Title: SLURP1 (Secreted Ly-6/uPAR-related protein 1), Homo sapiens

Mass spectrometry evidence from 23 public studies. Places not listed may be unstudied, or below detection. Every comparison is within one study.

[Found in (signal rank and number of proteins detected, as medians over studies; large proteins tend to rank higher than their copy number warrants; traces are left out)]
* urine	no. 85 of 990 (10 studies, middle half 45 to 220)
* sweat	no. 210 of 920 (2 studies, 200 to 210)
* inner limiting membrane	no. 250 of 670 (1 study)
* epiretinal membrane	no. 390 of 1200 (1 study)
* skin organoid epidermis	no. 1200 of 7100 (1 study)
* skin	no. 1000 of 3400 (3 studies, 910 to 1600)
* uterine fluid	no. 1300 of 2400 (1 study)
* stratum corneum	no. 1700 of 3500 (1 study)
* municipal wastewater influent (microbial community with Homo sapiens)	no. 2900 of 9000 (1 study)
* esophagus	no. 2000 of 4100 (2 studies, 630 to 3400)
* head and neck squamous cell carcinoma tumor	no. 5100 of 9200 (1 study)

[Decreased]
* active eosinophilic esophagitis vs controls without active disease, in esophageal biopsies from people: 5-fold (n=15)
* 2 days after wounding vs 1 day after wounding, in full-thickness skin biopsies from leg wounds of healthy older adults: 2.4-fold (n=14)
* 7 days after wounding vs 1 day after wounding, in full-thickness skin biopsies from leg wounds of healthy older adults: 2.5-fold (n=14)